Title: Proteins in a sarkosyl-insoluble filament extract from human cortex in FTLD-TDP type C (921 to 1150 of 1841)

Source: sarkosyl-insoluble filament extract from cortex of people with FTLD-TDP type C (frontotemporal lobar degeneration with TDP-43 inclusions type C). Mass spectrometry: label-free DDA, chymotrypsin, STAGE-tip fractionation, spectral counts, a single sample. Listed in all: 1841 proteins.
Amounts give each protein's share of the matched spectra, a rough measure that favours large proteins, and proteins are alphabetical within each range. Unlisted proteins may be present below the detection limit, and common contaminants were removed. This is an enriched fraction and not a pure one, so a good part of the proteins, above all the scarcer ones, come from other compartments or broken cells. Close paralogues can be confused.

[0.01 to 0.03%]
• ABCF3 ATP-binding cassette sub-family F member 3
• ACADM Medium-chain specific acyl-CoA dehydrogenase, mitochondrial	known location: mitochondrion
• ACADS Short-chain specific acyl-CoA dehydrogenase, mitochondrial	known location: mitochondrion
• ACLY ATP-citrate synthase	known location: cytoplasm and cytosol
• ACOT4 Peroxisomal succinyl-coenzyme A thioesterase	known location: peroxisome
• ACTR1B Beta-centractin	known location: cytoplasm and cytoskeleton
• ACTR2 Actin-related protein 2	known location: cytoplasm and cytoskeleton
• ADH5 Alcohol dehydrogenase class-3	known location: cytoplasm
• AHSA1 Activator of 90 kDa heat shock protein ATPase homolog 1	known location: cytoplasm and cytosol
• AJM1 Apical junction component 1 homolog	known location: apical cell membrane and cell projection
• ALDH4A1 Delta-1-pyrroline-5-carboxylate dehydrogenase, mitochondrial	known location: mitochondrion
• ALDOC Fructose-bisphosphate aldolase C
• ANXA5 Annexin A5
• ANXA6 Annexin A6	known location: cytoplasm and melanosome
• AP1B1 AP-1 complex subunit beta-1	known location: Golgi and cytoplasmic vesicle
• AP3M2 AP-3 complex subunit mu-2	known location: Golgi and cytoplasmic vesicle membrane
• APOA1 Apolipoprotein A-I	known location: secreted
• APOB Apolipoprotein B-100	known location: cytoplasm and secreted
• APPL1 DCC-interacting protein 13-alpha	known location: early endosome membrane and nucleus
• ARFGAP2 ADP-ribosylation factor GTPase-activating protein 2	known location: cytoplasm and Golgi
• ARFGEF2 Brefeldin A-inhibited guanine nucleotide-exchange protein 2	known location: cytoplasm and membrane
• ARHGAP39 Rho GTPase-activating protein 39	known location: nucleus
• ARPC4 Actin-related protein 2/3 complex subunit 4	known location: cytoplasm and cytoskeleton
• ATL1 Atlastin-1	known location: endoplasmic reticulum and Golgi
• ATP1A2 Sodium/potassium-transporting ATPase subunit alpha-2	known location: membrane and cell membrane
• ATP6V0D1 V-type proton ATPase subunit d 1	known location: membrane and lysosome
• BCKDHB 2-oxoisovalerate dehydrogenase subunit beta, mitochondrial	known location: mitochondrion
• BDH2 Dehydrogenase/reductase SDR family member 6	known location: cytoplasm
• C2CD4C C2 calcium-dependent domain-containing protein 4C
• CAMKK1 Calcium/calmodulin-dependent protein kinase kinase 1	known location: cytoplasm and nucleus
• CAMSAP3 Calmodulin-regulated spectrin-associated protein 3	known location: cytoplasm and cytoskeleton
• CANX Calnexin	known location: endoplasmic reticulum and mitochondrion
• CARM1 Histone-arginine methyltransferase CARM1	known location: nucleus and cytoplasm
• CASKIN1 Caskin-1	known location: cytoplasm
• CCS Copper chaperone for superoxide dismutase	known location: cytoplasm
• CD9 CD9 antigen	known location: cell membrane and membrane
• CDK18 Cyclin-dependent kinase 18
• CELF4 CUGBP Elav-like family member 4	known location: nucleus and cytoplasm
• CEP170B Centrosomal protein of 170 kDa protein B	known location: cytoplasm and cytoskeleton
• CKMT1A Creatine kinase U-type, mitochondrial	known location: mitochondrion
• CNBP CCHC-type zinc finger nucleic acid binding protein	known location: nucleus and cytoplasm
• CNKSR2 Connector enhancer of kinase suppressor of ras 2	known location: cytoplasm and membrane
• COPB2 Coatomer subunit beta'	known location: cytoplasm and cytosol
• CORO7 Coronin-7	known location: Golgi and cytoplasmic vesicle
• COTL1 Coactosin-like protein	known location: cytoplasm and cytoskeleton
• CSNK1D Casein kinase I isoform delta	known location: cytoplasm and nucleus
• CTNNA3 Catenin alpha-3	known location: cytoplasm and cytoskeleton
• CTNNAL1 Alpha-catulin	known location: cytoplasm and cytoskeleton
• CUL4B Cullin-4B	known location: cytoplasm and nucleus
• CYCS Cytochrome c	known location: mitochondrion
• DCTN5 Dynactin subunit 5	known location: cytoplasm and cytoskeleton
• DDX19A ATP-dependent RNA helicase DDX19A	known location: cytoplasm and nucleus
• DHRS7B Dehydrogenase/reductase SDR family member 7B	known location: endoplasmic reticulum
• DHX15 ATP-dependent RNA helicase DHX15	known location: nucleus and nucleolus
• DHX30 ATP-dependent RNA helicase DHX30	known location: cytoplasm and mitochondrion
• DNAJC19 Mitochondrial import inner membrane translocase subunit TIM14	known location: mitochondrion
• DNM2 Dynamin-2	known location: cytoplasm and cytoskeleton
• DOC2A Double C2-like domain-containing protein alpha	known location: lysosome and cytoplasmic vesicle
• DUSP3 Dual specificity protein phosphatase 3	known location: nucleus and cytoplasm
• DYNLL1 Dynein light chain 1, cytoplasmic	known location: cytoplasm and cytoskeleton
• EARS2 Nondiscriminating glutamyl-tRNA synthetase EARS2, mitochondrial	known location: mitochondrion
• EIF3D Eukaryotic translation initiation factor 3 subunit D	known location: cytoplasm
• EIF3L Eukaryotic translation initiation factor 3 subunit L	known location: cytoplasm
• ENGASE Cytosolic endo-beta-N-acetylglucosaminidase	known location: cytoplasm and cytosol
• EPB41L2 Band 4.1-like protein 2	known location: cytoplasm and cytoskeleton
• EPHX4 Epoxide hydrolase 4	known location: membrane
• ERCC2 General transcription and DNA repair factor IIH helicase subunit XPD	known location: nucleus and cytoplasm
• ETFA Electron transfer flavoprotein subunit alpha, mitochondrial	known location: mitochondrion
• F3 Tissue factor	known location: membrane and secreted
• FAF1 FAS-associated factor 1	known location: nucleus
• FAM168A Protein FAM168A
• FARS2 Phenylalanine--tRNA ligase, mitochondrial	known location: mitochondrion
• FARSB Phenylalanine--tRNA ligase beta subunit	known location: cytoplasm
• FKBP4 Peptidyl-prolyl cis-trans isomerase FKBP4	known location: cytoplasm and cytosol
• FKBP8 Peptidyl-prolyl cis-trans isomerase FKBP8	known location: mitochondrion
• FLNA Filamin-A	known location: cytoplasm and cell cortex
• FSD1L FSD1-like protein
• FUNDC1 FUN14 domain-containing protein 1	known location: mitochondrion
• FUS RNA-binding protein FUS	known location: nucleus
• FYN Tyrosine-protein kinase Fyn	known location: cytoplasm and nucleus
• G3BP2 Ras GTPase-activating protein-binding protein 2	known location: cytoplasm and stress granule
• GALK1 Galactokinase
• GNB4 Guanine nucleotide-binding protein subunit beta-4
• GPM6B Neuronal membrane glycoprotein M6-b	known location: cell membrane
• GPR37L1 G-protein coupled receptor 37-like 1	known location: cell membrane and cell projection
• GRIPAP1 GRIP1-associated protein 1	known location: early endosome membrane and recycling endosome membrane
• GSPT1 Eukaryotic peptide chain release factor GTP-binding subunit ERF3A
• GSTM3 Glutathione S-transferase Mu 3	known location: cytoplasm
• GSTO1 Glutathione S-transferase omega-1	known location: cytoplasm and cytosol
• H1-5 Histone H1.5	known location: nucleus and chromosome
• HDLBP Vigilin	known location: cytoplasm and nucleus
• HECW1 E3 ubiquitin-protein ligase HECW1	known location: cytoplasm
• HGS Hepatocyte growth factor-regulated tyrosine kinase substrate	known location: cytoplasm and early endosome membrane
• HP Haptoglobin	known location: secreted
• HSPA4 Heat shock 70 kDa protein 4	known location: cytoplasm
• HSPG2 Basement membrane-specific heparan sulfate proteoglycan core protein	known location: secreted and extracellular space
• HTATSF1 17S U2 SnRNP complex component HTATSF1	known location: nucleus and chromosome
• HTRA2 Serine protease HTRA2, mitochondrial	known location: mitochondrion and endoplasmic reticulum
• IARS1 Isoleucine--tRNA ligase, cytoplasmic	known location: cytoplasm and cytosol
• ILF3 Interleukin enhancer-binding factor 3	known location: nucleus and nucleolus
• KALRN Kalirin	known location: cytoplasm and cytoskeleton
• KCTD16 BTB/POZ domain-containing protein KCTD16	known location: presynaptic cell membrane and postsynaptic cell membrane
• KIAA0513 Uncharacterized protein KIAA0513	known location: cytoplasm
• KPNA6 Importin subunit alpha-7
• KSR2 Kinase suppressor of Ras 2	known location: cytoplasm and membrane
• LACTB2 Endoribonuclease LACTB2	known location: mitochondrion
• LASP1 LIM and SH3 domain protein 1	known location: cytoplasm and cell cortex
• LGI3 Leucine-rich repeat LGI family member 3	known location: secreted and cytoplasmic vesicle
• MACROD1 ADP-ribose glycohydrolase MACROD1	known location: nucleus
• MAG Myelin-associated glycoprotein	known location: cell membrane and membrane raft
• MAGED2 Melanoma-associated antigen D2
• MAP2K1 Dual specificity mitogen-activated protein kinase kinase 1	known location: cytoplasm and cytoskeleton
• MDK Midkine	known location: secreted
• MKRN2 E3 ubiquitin-protein ligase makorin-2	known location: cytoplasm and nucleus
• MLF2 Myeloid leukemia factor 2	known location: cytoplasm and nucleus
• MLST8 Target of rapamycin complex subunit LST8	known location: lysosome and cytoplasm
• MPDU1 Mannose-P-dolichol utilization defect 1 protein	known location: membrane
• MPP1 55 kDa erythrocyte membrane protein	known location: cell membrane and cell projection
• MRPL24 Large ribosomal subunit protein uL24m	known location: mitochondrion
• MTHFD1 C-1-tetrahydrofolate synthase, cytoplasmic	known location: cytoplasm
• MYDGF Myeloid-derived growth factor	known location: secreted and endoplasmic reticulum
• NAPA Alpha-soluble NSF attachment protein	known location: cell membrane
• NAPG Gamma-soluble NSF attachment protein	known location: membrane and Golgi
• NARS1 Asparagine--tRNA ligase, cytoplasmic	known location: cytoplasm
• NBEA Neurobeachin	known location: cytoplasm and membrane
• NDUFA13 NADH dehydrogenase [ubiquinone] 1 alpha subcomplex subunit 13	known location: mitochondrion and nucleus
• NDUFV1 NADH dehydrogenase [ubiquinone] flavoprotein 1, mitochondrial	known location: mitochondrion
• NECAP1 Adaptin ear-binding coat-associated protein 1	known location: cytoplasmic vesicle and clathrin-coated vesicle membrane
• NIT1 Deaminated glutathione amidase	known location: mitochondrion and cytoplasm
• NKRF NF-kappa-B-repressing factor	known location: nucleus and nucleolus
• NPLOC4 Nuclear protein localization protein 4 homolog	known location: cytoplasm and cytosol
• NT5DC3 5'-nucleotidase domain-containing protein 3
• NUP205 Nuclear pore complex protein Nup205	known location: nucleus and nuclear pore complex
• OCRL Inositol polyphosphate 5-phosphatase OCRL	known location: cytoplasmic vesicle and phagosome membrane
• OLFM1 Noelin	known location: secreted and synapse
• OPA1 Dynamin-like GTPase OPA1, mitochondrial	known location: mitochondrion
• PABPN1 Polyadenylate-binding protein 2	known location: nucleus and cytoplasm
• PANK4 4'-phosphopantetheine phosphatase	known location: cytoplasm
• PCMT1 Protein-L-isoaspartate(D-aspartate) O-methyltransferase	known location: cytoplasm and cytosol
• PDK2 [Pyruvate dehydrogenase (acetyl-transferring)] kinase isozyme 2, mitochondrial	known location: mitochondrion
• PDP1 [Pyruvate dehydrogenase [acetyl-transferring]]-phosphatase 1, mitochondrial	known location: mitochondrion
• PELO Protein pelota homolog	known location: cytoplasm
• PGD 6-phosphogluconate dehydrogenase, decarboxylating	known location: cytoplasm
• PHGDH D-3-phosphoglycerate dehydrogenase
• PHPT1 14 kDa phosphohistidine phosphatase	known location: cytoplasm
• PLPP3 Phospholipid phosphatase 3	known location: cell membrane and basolateral cell membrane
• PLS3 Plastin-3	known location: cytoplasm
• PMP2 Myelin P2 protein	known location: cytoplasm
• PPIL1 Peptidyl-prolyl cis-trans isomerase-like 1	known location: nucleus
• PRMT1 Protein arginine N-methyltransferase 1	known location: nucleus and nucleoplasm
• PRPF31 U4/U6 small nuclear ribonucleoprotein Prp31	known location: nucleus and cajal body
• PSAT1 Phosphoserine aminotransferase
• PSMD12 26S proteasome non-ATPase regulatory subunit 12
• PTPN9 Tyrosine-protein phosphatase non-receptor type 9	known location: cytoplasm
• RAB11B Ras-related protein Rab-11B	known location: recycling endosome membrane and cytoplasmic vesicle
• RAB11FIP5 Rab11 family-interacting protein 5	known location: cytoplasm and recycling endosome membrane
• RAB21 Ras-related protein Rab-21	known location: endoplasmic reticulum and Golgi
• RAB5B Ras-related protein Rab-5B	known location: cell membrane and early endosome membrane
• RAB6B Ras-related protein Rab-6B	known location: Golgi and endoplasmic reticulum
• RABGGTA Geranylgeranyl transferase type-2 subunit alpha
• RAP1GAP Rap1 GTPase-activating protein 1	known location: Golgi
• RAP2A Ras-related protein Rap-2a	known location: midbody and cell projection
• RAPGEF2 Rap guanine nucleotide exchange factor 2	known location: cytoplasm and perinuclear region
• RB1CC1 RB1-inducible coiled-coil protein 1	known location: nucleus and cytoplasm
• RBBP4 Histone-binding protein RBBP4	known location: nucleus and chromosome
• RBM12 RNA-binding protein 12	known location: nucleus
• RDH11 Retinol dehydrogenase 11	known location: endoplasmic reticulum
• RER1 Protein RER1	known location: Golgi
• RIOX1 Ribosomal oxygenase 1	known location: nucleus and nucleolus
• RPL15 Large ribosomal subunit protein eL15	known location: cytoplasm
• RPL18 Large ribosomal subunit protein eL18	known location: cytoplasm and cytosol
• RPL8 Large ribosomal subunit protein uL2	known location: cytoplasm
• RPS18 Small ribosomal subunit protein uS13	known location: cytoplasm
• RPS2 Small ribosomal subunit protein uS5	known location: cytoplasm and nucleus
• RPS23 Small ribosomal subunit protein uS12	known location: cytoplasm and cytosol
• RPS6 Small ribosomal subunit protein eS6	known location: cytoplasm and nucleus
• SAMM50 Sorting and assembly machinery component 50 homolog	known location: mitochondrion and cytoplasm
• SCAMP5 Secretory carrier-associated membrane protein 5	known location: cell membrane and Golgi
• SCN2A Sodium channel protein type 2 subunit alpha	known location: cell membrane
• SEC31A Protein transport protein Sec31A	known location: cytoplasm and cytoplasmic vesicle
• SGSM1 Small G protein signaling modulator 1	known location: Golgi and cytoplasmic vesicle membrane
• SHANK1 SH3 and multiple ankyrin repeat domains protein 1	known location: cytoplasm and postsynaptic density
• SHANK2 SH3 and multiple ankyrin repeat domains protein 2	known location: apical cell membrane and cytoplasm
• SIRT5 NAD-dependent protein deacylase sirtuin-5, mitochondrial	known location: mitochondrion and cytoplasm
• SLC25A17 Peroxisomal membrane protein PMP34	known location: cytoplasm and peroxisome
• SLC4A4 Electrogenic sodium bicarbonate cotransporter 1	known location: basolateral cell membrane and cell membrane
• SLC8A2 Sodium/calcium exchanger 2	known location: cell membrane and basolateral cell membrane
• SMAP2 Stromal membrane-associated protein 2	known location: cytoplasm
• SNRPF Small nuclear ribonucleoprotein F	known location: cytoplasm and cytosol
• SRC Proto-oncogene tyrosine-protein kinase Src	known location: cell membrane and mitochondrion
• SRSF10 Serine/arginine-rich splicing factor 10	known location: nucleus and cytoplasm
• STAMBP STAM-binding protein	known location: nucleus and membrane
• STAU2 Double-stranded RNA-binding protein Staufen homolog 2	known location: cytoplasm and nucleus
• STK38L Serine/threonine-protein kinase 38-like	known location: cytoplasm and cytoskeleton
• STRIP2 Striatin-interacting protein 2	known location: cytoplasm
• STRN4 Striatin-4	known location: cytoplasm
• STXBP3 Syntaxin-binding protein 3	known location: cytoplasm and cytosol
• STXBP5 Syntaxin-binding protein 5	known location: cytoplasm and cell membrane
• SUPT16H FACT complex subunit SPT16	known location: nucleus and chromosome
• TACO1 Translational activator of cytochrome c oxidase 1	known location: mitochondrion
• TAPT1 Transmembrane anterior posterior transformation protein 1 homolog	known location: cytoplasm and cytoskeleton
• TBC1D10B TBC1 domain family member 10B	known location: cytoplasm and cell membrane
• TBC1D9B TBC1 domain family member 9B	known location: membrane
• TBCD Tubulin-specific chaperone D	known location: cell junction and tight junction
• TECR Very-long-chain enoyl-CoA reductase	known location: endoplasmic reticulum
• TIPRL TIP41-like protein	known location: cytoplasm
• TMCC2 Transmembrane and coiled-coil domains protein 2	known location: endoplasmic reticulum
• TMEM205 Transmembrane protein 205	known location: membrane
• TMEM41A Transmembrane protein 41A	known location: membrane
• TMEM43 Transmembrane protein 43	known location: endoplasmic reticulum and nucleus
• TMEM70 Transmembrane protein 70, mitochondrial	known location: mitochondrion
• TNS1 Tensin-1	known location: cell surface and cell junction
• TPRG1L Tumor protein p63-regulated gene 1-like protein	known location: cytoplasmic vesicle and secretory vesicle
• TTLL12 Tubulin--tyrosine ligase-like protein 12	known location: cytoplasm and midbody
• TUBA8 Tubulin alpha-8 chain	known location: cytoplasm and cytoskeleton
• TUBB2A Tubulin beta-2A chain	known location: cytoplasm and cytoskeleton
• TWF2 Twinfilin-2	known location: cytoplasm and cytoskeleton
• UBR1 E3 ubiquitin-protein ligase UBR1	known location: cytoplasm and cytosol
• UGP2 UTP--glucose-1-phosphate uridylyltransferase	known location: cytoplasm
• USP11 Ubiquitin carboxyl-terminal hydrolase 11	known location: nucleus and cytoplasm
• USP14 Ubiquitin carboxyl-terminal hydrolase 14	known location: cytoplasm and cell membrane
• VCPIP1 Deubiquitinating protein VCPIP1	known location: nucleus and cytoplasm
• VPS26A Vacuolar protein sorting-associated protein 26A	known location: cytoplasm and endosome membrane
• VPS26B Vacuolar protein sorting-associated protein 26B	known location: cytoplasm and membrane
• VTA1 Vacuolar protein sorting-associated protein VTA1 homolog	known location: cytoplasm and endosome membrane
• WRNIP1 ATPase WRNIP1	known location: nucleus and cytoplasm
• YARS2 Tyrosine--tRNA ligase, mitochondrial	known location: mitochondrion
• YKT6 Synaptobrevin homolog YKT6	known location: cytoplasm and cytosol
• ZC3H7B Zinc finger CCCH domain-containing protein 7B	known location: nucleus
• ZMAT4 Zinc finger matrin-type protein 4	known location: nucleus